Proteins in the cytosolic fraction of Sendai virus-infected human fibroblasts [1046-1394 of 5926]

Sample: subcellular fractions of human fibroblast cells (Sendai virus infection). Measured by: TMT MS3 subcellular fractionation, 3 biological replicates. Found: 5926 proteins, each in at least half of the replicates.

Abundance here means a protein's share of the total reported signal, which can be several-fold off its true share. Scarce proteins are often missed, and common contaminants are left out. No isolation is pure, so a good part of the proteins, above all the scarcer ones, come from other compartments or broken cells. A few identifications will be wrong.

1046. STAT6, Signal transducer and activator of transcription 6  220 ppm
1047. MSH6, DNA mismatch repair protein Msh6  220 ppm
1048. AK1, Adenylate kinase isoenzyme 1  220 ppm
1049. PRPH, Peripherin  220 ppm
1050. TXNDC17, Thioredoxin domain-containing protein 17  210 ppm
1051. WDHD1, WD repeat and HMG-box DNA-binding protein 1  210 ppm
1052. AP2A1, AP-2 complex subunit alpha-1  210 ppm
1053. SNX9, Sorting nexin-9  210 ppm
1054. RANBP3, Ran-binding protein 3  210 ppm
1055. GSTM1, Glutathione S-transferase Mu 1  210 ppm
1056. ELP2, Elongator complex protein 2  210 ppm
1057. SNX5, Sorting nexin-5  210 ppm
1058. TRIP6, Thyroid receptor-interacting protein 6  210 ppm
1059. TBC1D4, TBC1 domain family member 4  210 ppm
1060. CDC42BPA, Serine/threonine-protein kinase MRCK alpha  210 ppm
1061. PTPN13, Tyrosine-protein phosphatase non-receptor type 13  210 ppm
1062. CTSB, Cathepsin B  210 ppm
1063. GPS1, COP9 signalosome complex subunit 1  210 ppm
1064. EIF4A3, Eukaryotic initiation factor 4A-III  210 ppm
1065. CUL1, Cullin-1  210 ppm
1066. HSPA6, Heat shock 70 kDa protein 6  210 ppm
1067. PUS7, Pseudouridylate synthase 7 homolog  210 ppm
1068. ISG15, Ubiquitin-like protein ISG15  210 ppm
1069. SMG1, Serine/threonine-protein kinase SMG1  210 ppm
1070. UBLCP1, Ubiquitin-like domain-containing CTD phosphatase 1  210 ppm
1071. UFD1, Ubiquitin recognition factor in ER-associated degradation protein 1  210 ppm
1072. TBC1D2, TBC1 domain family member 2A  210 ppm
1073. FARSB, Phenylalanine--tRNA ligase beta subunit  210 ppm
1074. EIF2A, Eukaryotic translation initiation factor 2A  210 ppm
1075. UROD, Uroporphyrinogen decarboxylase  210 ppm
1076. NAPA, Alpha-soluble NSF attachment protein  210 ppm
1077. RAD23A, UV excision repair protein RAD23 homolog A  210 ppm
1078. SEC23B, Protein transport protein Sec23B  210 ppm
1079. UBASH3B, Ubiquitin-associated and SH3 domain-containing protein B  210 ppm
1080. CARHSP1, Calcium-regulated heat-stable protein 1  210 ppm
1081. GPHN, Gephyrin  210 ppm
1082. SNX2, Sorting nexin-2  210 ppm
1083. TUFM, Elongation factor Tu, mitochondrial  210 ppm
1084. CIAPIN1, Anamorsin  210 ppm
1085. OSBPL9, Oxysterol-binding protein-related protein 9  210 ppm
1086. HPCAL1, Hippocalcin-like protein 1  210 ppm
1087. MAPK3, Mitogen-activated protein kinase 3  210 ppm
1088. DNAJB4, DnaJ homolog subfamily B member 4  210 ppm
1089. ACY1, Aminoacylase-1  210 ppm
1090. MVK, Mevalonate kinase  210 ppm
1091. RPL7A, Large ribosomal subunit protein eL8  210 ppm
1092. CTIF, CBP80/20-dependent translation initiation factor  210 ppm
1093. TRIP12, E3 ubiquitin-protein ligase TRIP12  210 ppm
1094. QDPR, Dihydropteridine reductase  210 ppm
1095. GLUL, Glutamine synthetase  210 ppm
1096. AHNAK2, Protein AHNAK2  210 ppm
1097. SYNE2, Nesprin-2  210 ppm
1098. RPL23, Large ribosomal subunit protein uL14  210 ppm
1099. NFATC4, Nuclear factor of activated T-cells, cytoplasmic 4  210 ppm
1100. IGBP1, Immunoglobulin-binding protein 1  210 ppm
1101. HMBS, Porphobilinogen deaminase  210 ppm
1102. XPO7, Exportin-7  210 ppm
1103. KPNA3, Importin subunit alpha-4  210 ppm
1104. YBX1, Y-box-binding protein 1  210 ppm
1105. LACTB2, Endoribonuclease LACTB2  210 ppm
1106. TMF1, TATA element modulatory factor  210 ppm
1107. PGP, Glycerol-3-phosphate phosphatase  210 ppm
1108. FABP3, Fatty acid-binding protein, heart  210 ppm
1109. OXSR1, Serine/threonine-protein kinase OSR1  210 ppm
1110. ADD3, Gamma-adducin  210 ppm
1111. PNPO, Pyridoxine-5'-phosphate oxidase  210 ppm
1112. SBDS, Ribosome maturation protein SBDS  210 ppm
1113. FHL3, Four and a half LIM domains protein 3  210 ppm
1114. SELENBP1, Methanethiol oxidase  210 ppm
1115. CIAO1, Probable cytosolic iron-sulfur protein assembly protein CIAO1  200 ppm
1116. AKT1, RAC-alpha serine/threonine-protein kinase  200 ppm
1117. HSPB8, Heat shock protein beta-8  200 ppm
1118. BPGM, Bisphosphoglycerate mutase  200 ppm
1119. HINT1, Adenosine 5'-monophosphoramidase HINT1  200 ppm
1120. MDH2, Malate dehydrogenase, mitochondrial  200 ppm
1121. ADI1, Acireductone dioxygenase  200 ppm
1122. POLR2A, DNA-directed RNA polymerase II subunit RPB1  200 ppm
1123. STK24, Serine/threonine-protein kinase 24  200 ppm
1124. STK3, Serine/threonine-protein kinase 3  200 ppm
1125. ARFIP1, Arfaptin-1  200 ppm
1126. GSDME, Gasdermin-E  200 ppm
1127. COG3, Conserved oligomeric Golgi complex subunit 3  200 ppm
1128. HERC2, E3 ubiquitin-protein ligase HERC2  200 ppm
1129. ASPSCR1, Tether containing UBX domain for GLUT4  200 ppm
1130. EHD3, EH domain-containing protein 3  200 ppm
1131. DOCK5, Dedicator of cytokinesis protein 5  200 ppm
1132. UBE3A, Ubiquitin-protein ligase E3A  200 ppm
1133. MAPK8, Mitogen-activated protein kinase 8  200 ppm
1134. AASDHPPT, L-aminoadipate-semialdehyde dehydrogenase-phosphopantetheinyl transferase  200 ppm
1135. UCHL3, Ubiquitin carboxyl-terminal hydrolase isozyme L3  200 ppm
1136. PGM2L1, Glucose 1,6-bisphosphate synthase  200 ppm
1137. CFDP1, Craniofacial development protein 1  200 ppm
1138. ASL, Argininosuccinate lyase  200 ppm
1139. RPL24, Large ribosomal subunit protein eL24  200 ppm
1140. UCHL5, Ubiquitin carboxyl-terminal hydrolase isozyme L5  200 ppm
1141. AKR7A2, Aflatoxin B1 aldehyde reductase member 2  200 ppm
1142. LUZP1, Leucine zipper protein 1  200 ppm
1143. PPP6R1, Serine/threonine-protein phosphatase 6 regulatory subunit 1  200 ppm
1144. PTGR2, Prostaglandin reductase 2  200 ppm
1145. IGF2R, Cation-independent mannose-6-phosphate receptor  200 ppm
1146. NEXN, Nexilin  200 ppm
1147. KPNA6, Importin subunit alpha-7  200 ppm
1148. KIF1B, Kinesin-like protein KIF1B  200 ppm
1149. MYL9, Myosin regulatory light polypeptide 9  200 ppm
1150. PFN2, Profilin-2  200 ppm
1151. TATDN1, Deoxyribonuclease TATDN1  200 ppm
1152. TK1, Thymidine kinase, cytosolic  200 ppm
1153. LAMC1, Laminin subunit gamma-1  200 ppm
1154. TKFC, Triokinase/FMN cyclase  200 ppm
1155. CSTB, Cystatin-B  200 ppm
1156. RTCB, RNA-splicing ligase RtcB homolog  200 ppm
1157. CASP6, Caspase-6  200 ppm
1158. PDAP1, 28 kDa heat- and acid-stable phosphoprotein  200 ppm
1159. DGKA, Diacylglycerol kinase alpha  200 ppm
1160. MRI1, Methylthioribose-1-phosphate isomerase  200 ppm
1161. COPS3, COP9 signalosome complex subunit 3  200 ppm
1162. DYNC1LI2, Cytoplasmic dynein 1 light intermediate chain 2  200 ppm
1163. ASS1, Argininosuccinate synthase  200 ppm
1164. BTAF1, TATA-binding protein-associated factor 172  200 ppm
1165. RHEB, GTP-binding protein Rheb  200 ppm
1166. SH3PXD2B, SH3 and PX domain-containing protein 2B  200 ppm
1167. ATP5F1B, ATP synthase F(1) complex subunit beta, mitochondrial  200 ppm
1168. ITCH, E3 ubiquitin-protein ligase Itchy homolog  200 ppm
1169. RIPK2, Receptor-interacting serine/threonine-protein kinase 2  200 ppm
1170. NUDT9, ADP-ribose pyrophosphatase, mitochondrial  200 ppm
1171. PLOD2, Procollagen-lysine,2-oxoglutarate 5-dioxygenase 2  200 ppm
1172. ARPC1A, Actin-related protein 2/3 complex subunit 1A  200 ppm
1173. LXN, Latexin  200 ppm
1174. COG7, Conserved oligomeric Golgi complex subunit 7  200 ppm
1175. ARAP1, Arf-GAP with Rho-GAP domain, ANK repeat and PH domain-containing protein 1  200 ppm
1176. PRKAR2B, cAMP-dependent protein kinase type II-beta regulatory subunit  200 ppm
1177. USP19, Ubiquitin carboxyl-terminal hydrolase 19  200 ppm
1178. PKN2, Serine/threonine-protein kinase N2  200 ppm
1179. MYPN, Myopalladin  190 ppm
1180. COPS6, COP9 signalosome complex subunit 6  190 ppm
1181. TCEAL3, Transcription elongation factor A protein-like 3  190 ppm
1182. SH3KBP1, SH3 domain-containing kinase-binding protein 1  190 ppm
1183. ABR, Active breakpoint cluster region-related protein  190 ppm
1184. RABGGTA, Geranylgeranyl transferase type-2 subunit alpha  190 ppm
1185. TRIM5, Tripartite motif-containing protein 5  190 ppm
1186. TTC4, Tetratricopeptide repeat protein 4  190 ppm
1187. RPL14, Large ribosomal subunit protein eL14  190 ppm
1188. ACP1, Low molecular weight phosphotyrosine protein phosphatase  190 ppm
1189. CDK1, Cyclin-dependent kinase 1  190 ppm
1190. LRRFIP2, Leucine-rich repeat flightless-interacting protein 2  190 ppm
1191. SERBP1, SERPINE1 mRNA-binding protein 1  190 ppm
1192. PIK3C3, Phosphatidylinositol 3-kinase catalytic subunit type 3  190 ppm
1193. DDAH1, N(G),N(G)-dimethylarginine dimethylaminohydrolase 1  190 ppm
1194. EML4, Echinoderm microtubule-associated protein-like 4  190 ppm
1195. PTK2, Focal adhesion kinase 1  190 ppm
1196. RPL7, Large ribosomal subunit protein uL30  190 ppm
1197. RB1, Retinoblastoma-associated protein  190 ppm
1198. PPM1F, Protein phosphatase 1F  190 ppm
1199. ATP6V1H, V-type proton ATPase subunit H  190 ppm
1200. DCLK2, Serine/threonine-protein kinase DCLK2  190 ppm
1201. TNPO2, Transportin-2  190 ppm
1202. GYG1, Glycogenin-1  190 ppm
1203. TRIM21, E3 ubiquitin-protein ligase TRIM21  190 ppm
1204. CSNK2B, Casein kinase II subunit beta  190 ppm
1205. TBC1D23, TBC1 domain family member 23  190 ppm
1206. HNRNPR, Heterogeneous nuclear ribonucleoprotein R  190 ppm
1207. KDM3B, Lysine-specific demethylase 3B  190 ppm
1208. ATXN2L, Ataxin-2-like protein  190 ppm
1209. DNPEP, Aspartyl aminopeptidase  190 ppm
1210. COG1, Conserved oligomeric Golgi complex subunit 1  190 ppm
1211. RPS24, Small ribosomal subunit protein eS24  190 ppm
1212. RICTOR, Rapamycin-insensitive companion of mTOR  190 ppm
1213. NR3C1, Glucocorticoid receptor  190 ppm
1214. PSME3, Proteasome activator complex subunit 3  190 ppm
1215. STAM2, Signal transducing adapter molecule 2  190 ppm
1216. CEP97, Centrosomal protein of 97 kDa  190 ppm
1217. ARF1, ADP-ribosylation factor 1  190 ppm
1218. PLCB3, 1-phosphatidylinositol 4,5-bisphosphate phosphodiesterase beta-3  190 ppm
1219. COG2, Conserved oligomeric Golgi complex subunit 2  190 ppm
1220. ARPC5L, Actin-related protein 2/3 complex subunit 5-like protein  190 ppm
1221. SEPTIN9, Septin-9  190 ppm
1222. ELOB, Elongin-B  190 ppm
1223. STAT2, Signal transducer and activator of transcription 2  190 ppm
1224. DCTD, Deoxycytidylate deaminase  190 ppm
1225. COL6A1, Collagen alpha-1(VI) chain  190 ppm
1226. PAPOLA, Poly(A) polymerase alpha  190 ppm
1227. FN3KRP, Ketosamine-3-kinase  190 ppm
1228. RPS6, Small ribosomal subunit protein eS6  190 ppm
1229. IDI1, Isopentenyl-diphosphate Delta-isomerase 1  190 ppm
1230. RPL32, Large ribosomal subunit protein eL32  190 ppm
1231. EIF2B5, Translation initiation factor eIF2B subunit epsilon  190 ppm
1232. GPSM1, G-protein-signaling modulator 1  190 ppm
1233. PPM1A, Protein phosphatase 1A  190 ppm
1234. POLD1, DNA polymerase delta catalytic subunit  190 ppm
1235. RPS8, Small ribosomal subunit protein eS8  190 ppm
1236. RPS19, Small ribosomal subunit protein eS19  190 ppm
1237. TRIM47, E3 ubiquitin-protein ligase TRIM47  190 ppm
1238. SPTBN4, Spectrin beta chain, non-erythrocytic 4  190 ppm
1239. SPECC1L, Cytospin-A  190 ppm
1240. UBFD1, Ubiquitin domain-containing protein UBFD1  190 ppm
1241. CIT, Citron Rho-interacting kinase  190 ppm
1242. AKR1C2, Aldo-keto reductase family 1 member C2  190 ppm
1243. NUP205, Nuclear pore complex protein Nup205  190 ppm
1244. MAT2B, Methionine adenosyltransferase 2 subunit beta  190 ppm
1245. ATXN10, Ataxin-10  190 ppm
1246. CCDC50, Coiled-coil domain-containing protein 50  190 ppm
1247. PPP2R1B, Serine/threonine-protein phosphatase 2A 65 kDa regulatory subunit A beta isoform  190 ppm
1248. CSK, Tyrosine-protein kinase CSK  190 ppm
1249. NUDCD3, NudC domain-containing protein 3  190 ppm
1250. RSU1, Ras suppressor protein 1  190 ppm
1251. TBC1D13, TBC1 domain family member 13  190 ppm
1252. STRN3, Striatin-3  190 ppm
1253. ALDH18A1, Delta-1-pyrroline-5-carboxylate synthase  190 ppm
1254. RABEP2, Rab GTPase-binding effector protein 2  180 ppm
1255. GMPPB, Mannose-1-phosphate guanylyltransferase catalytic subunit beta  180 ppm
1256. DLG5, Disks large homolog 5  180 ppm
1257. TRIM25, E3 ubiquitin/ISG15 ligase TRIM25  180 ppm
1258. TRIM32, E3 ubiquitin-protein ligase TRIM32  180 ppm
1259. IFT27, Intraflagellar transport protein 27 homolog  180 ppm
1260. NUB1, NEDD8 ultimate buster 1  180 ppm
1261. CORO1B, Coronin-1B  180 ppm
1262. MEMO1, Protein MEMO1  180 ppm
1263. COG5, Conserved oligomeric Golgi complex subunit 5  180 ppm
1264. TUT7, Terminal uridylyltransferase 7  180 ppm
1265. MYO1B, Unconventional myosin-Ib  180 ppm
1266. SHROOM3, Protein Shroom3  180 ppm
1267. PCYT1A, Choline-phosphate cytidylyltransferase A  180 ppm
1268. EIF1AX, Eukaryotic translation initiation factor 1A, X-chromosomal  180 ppm
1269. OSBPL3, Oxysterol-binding protein-related protein 3  180 ppm
1270. PRKAB1, 5'-AMP-activated protein kinase subunit beta-1  180 ppm
1271. LIMCH1, LIM and calponin homology domains-containing protein 1  180 ppm
1272. HADHA, Trifunctional enzyme subunit alpha, mitochondrial  180 ppm
1273. TIGAR, Fructose-2,6-bisphosphatase TIGAR  180 ppm
1274. BCAR3, Breast cancer anti-estrogen resistance protein 3  180 ppm
1275. SYNC, Syncoilin  180 ppm
1276. RPL9, Large ribosomal subunit protein uL6  180 ppm
1277. MPRIP, Myosin phosphatase Rho-interacting protein  180 ppm
1278. APAF1, Apoptotic protease-activating factor 1  180 ppm
1279. SRRT, Serrate RNA effector molecule homolog  180 ppm
1280. CERT1, Ceramide transfer protein  180 ppm
1281. PUF60, Poly(U)-binding-splicing factor PUF60  180 ppm
1282. PSMD8, 26S proteasome non-ATPase regulatory subunit 8  180 ppm
1283. MOV10, Helicase MOV-10  180 ppm
1284. MYO1C, Unconventional myosin-Ic  180 ppm
1285. GINS3, DNA replication complex GINS protein PSF3  180 ppm
1286. UPF2, Regulator of nonsense transcripts 2  180 ppm
1287. RNF114, E3 ubiquitin-protein ligase RNF114  180 ppm
1288. PRRC2A, Protein PRRC2A  180 ppm
1289. BUB1B, Mitotic checkpoint serine/threonine-protein kinase BUB1 beta  180 ppm
1290. SH3PXD2A, SH3 and PX domain-containing protein 2A  180 ppm
1291. THUMPD3, tRNA (guanine(6)-N(2))-methyltransferase THUMP3  180 ppm
1292. EIF4G3, Eukaryotic translation initiation factor 4 gamma 3  180 ppm
1293. TOMM34, Mitochondrial import receptor subunit TOM34  180 ppm
1294. XRN2, 5'-3' exoribonuclease 2  180 ppm
1295. GFUS, GDP-L-fucose synthase  180 ppm
1296. DNAJC9, DnaJ homolog subfamily C member 9  180 ppm
1297. PRKG1, cGMP-dependent protein kinase 1  180 ppm
1298. BAG6, Large proline-rich protein BAG6  180 ppm
1299. LRRC40, Leucine-rich repeat-containing protein 40  180 ppm
1300. ANK1, Ankyrin-1  180 ppm
1301. TNPO3, Transportin-3  180 ppm
1302. TNFAIP3, Tumor necrosis factor alpha-induced protein 3  180 ppm
1303. ELOC, Elongin-C  180 ppm
1304. RABGEF1, Rab5 GDP/GTP exchange factor  180 ppm
1305. CUL5, Cullin-5  180 ppm
1306. BIN1, Myc box-dependent-interacting protein 1  180 ppm
1307. RPS13, Small ribosomal subunit protein uS15  180 ppm
1308. TIPRL, TIP41-like protein  180 ppm
1309. PRDX4, Peroxiredoxin-4  180 ppm
1310. LZIC, Protein LZIC  180 ppm
1311. UBE4A, Ubiquitin conjugation factor E4 A  180 ppm
1312. PBDC1, Protein PBDC1  180 ppm
1313. SF3B2, Splicing factor 3B subunit 2  180 ppm
1314. KIF13B, Kinesin-like protein KIF13B  180 ppm
1315. CSRP1, Cysteine and glycine-rich protein 1  180 ppm
1316. FGD4, FYVE, RhoGEF and PH domain-containing protein 4  180 ppm
1317. PM20D2, Xaa-Arg dipeptidase  180 ppm
1318. RIOK2, Serine/threonine-protein kinase RIO2  170 ppm
1319. TBC1D2B, TBC1 domain family member 2B  170 ppm
1320. ARFGAP1, ADP-ribosylation factor GTPase-activating protein 1  170 ppm
1321. DIS3, Exosome complex exonuclease RRP44  170 ppm
1322. MAPKAPK2, MAP kinase-activated protein kinase 2  170 ppm
1323. SMC3, Structural maintenance of chromosomes protein 3  170 ppm
1324. RAI14, Ankycorbin  170 ppm
1325. DDX46, Probable ATP-dependent RNA helicase DDX46  170 ppm
1326. RPL13A, Large ribosomal subunit protein uL13  170 ppm
1327. ATG3, Ubiquitin-like-conjugating enzyme ATG3  170 ppm
1328. ZWILCH, Protein zwilch homolog  170 ppm
1329. GALK2, N-acetylgalactosamine kinase  170 ppm
1330. ANKRD13A, Ankyrin repeat domain-containing protein 13A  170 ppm
1331. LIMD1, LIM domain-containing protein 1  170 ppm
1332. SEPTIN2, Septin-2  170 ppm
1333. PRPSAP2, Phosphoribosyl pyrophosphate synthase-associated protein 2  170 ppm
1334. RPL23A, Large ribosomal subunit protein uL23  170 ppm
1335. DVL2, Segment polarity protein dishevelled homolog DVL-2  170 ppm
1336. TRAFD1, TRAF-type zinc finger domain-containing protein 1  170 ppm
1337. GIGYF2, GRB10-interacting GYF protein 2  170 ppm
1338. CALCOCO2, Calcium-binding and coiled-coil domain-containing protein 2  170 ppm
1339. COL1A2, Collagen alpha-2(I) chain  170 ppm
1340. KANK2, KN motif and ankyrin repeat domain-containing protein 2  170 ppm
1341. CTTNBP2NL, CTTNBP2 N-terminal-like protein  170 ppm
1342. SNX12, Sorting nexin-12  170 ppm
1343. HEATR3, HEAT repeat-containing protein 3  170 ppm
1344. PRKACB, cAMP-dependent protein kinase catalytic subunit beta  170 ppm
1345. DCPS, m7GpppX diphosphatase  170 ppm
1346. RTCA, RNA 3'-terminal phosphate cyclase  170 ppm
1347. NEDD4L, E3 ubiquitin-protein ligase NEDD4-like  170 ppm
1348. SERPINE1, Plasminogen activator inhibitor 1  170 ppm
1349. XPO4, Exportin-4  170 ppm
1350. CMBL, Carboxymethylenebutenolidase homolog  170 ppm
1351. AK5, Adenylate kinase isoenzyme 5  170 ppm
1352. COL6A2, Collagen alpha-2(VI) chain  170 ppm
1353. UEVLD, Ubiquitin-conjugating enzyme E2 variant 3  170 ppm
1354. CLTB, Clathrin light chain B  170 ppm
1355. DCK, Deoxycytidine kinase  170 ppm
1356. IGF2BP1, Insulin-like growth factor 2 mRNA-binding protein 1  170 ppm
1357. HERC5, E3 ISG15--protein ligase HERC5  170 ppm
1358. RIN1, Ras and Rab interactor 1  170 ppm
1359. ANKMY2, Ankyrin repeat and MYND domain-containing protein 2  170 ppm
1360. RPS15, Small ribosomal subunit protein uS19  170 ppm
1361. DNAAF5, Dynein axonemal assembly factor 5  170 ppm
1362. SET, Protein SET  170 ppm
1363. OSTF1, Osteoclast-stimulating factor 1  170 ppm
1364. TAB1, TGF-beta-activated kinase 1 and MAP3K7-binding protein 1  170 ppm
1365. DRAP1, Dr1-associated corepressor  170 ppm
1366. HMGB2, High mobility group protein B2  170 ppm
1367. CDK5RAP2, CDK5 regulatory subunit-associated protein 2  170 ppm
1368. CDK6, Cyclin-dependent kinase 6  170 ppm
1369. LMCD1, LIM and cysteine-rich domains protein 1  170 ppm
1370. ANKRD17, Ankyrin repeat domain-containing protein 17  170 ppm
1371. DICER1, Endoribonuclease Dicer  170 ppm
1372. PRKD1, Serine/threonine-protein kinase D1  170 ppm
1373. TXNDC9, Thioredoxin domain-containing protein 9  170 ppm
1374. NAPRT, Nicotinate phosphoribosyltransferase  170 ppm
1375. TRIM26, Tripartite motif-containing protein 26  170 ppm
1376. DLGAP4, Disks large-associated protein 4  170 ppm
1377. RPS10, Small ribosomal subunit protein eS10  170 ppm
1378. TP53BP1, TP53-binding protein 1  170 ppm
1379. AFDN, Afadin  170 ppm
1380. LTBP1, Latent-transforming growth factor beta-binding protein 1  170 ppm
1381. WDR70, WD repeat-containing protein 70  170 ppm
1382. DHX29, ATP-dependent RNA helicase DHX29  170 ppm
1383. DNM2, Dynamin-2  170 ppm
1384. AKT2, RAC-beta serine/threonine-protein kinase  170 ppm
1385. ASAP1, Arf-GAP with SH3 domain, ANK repeat and PH domain-containing protein 1  170 ppm
1386. ARHGEF7, Rho guanine nucleotide exchange factor 7  170 ppm
1387. SART3, Spliceosome associated factor 3, U4/U6 recycling protein  170 ppm
1388. RPS7, Small ribosomal subunit protein eS7  170 ppm
1389. PDCL3, Phosducin-like protein 3  170 ppm
1390. SHMT2, Serine hydroxymethyltransferase, mitochondrial  170 ppm
1391. ACSS2, Acetyl-coenzyme A synthetase, cytoplasmic  160 ppm
1392. PRPS1, Ribose-phosphate pyrophosphokinase 1  160 ppm
1393. NUDT1, Oxidized purine nucleoside triphosphate hydrolase  160 ppm
1394. UBE3C, Ubiquitin-protein ligase E3C  160 ppm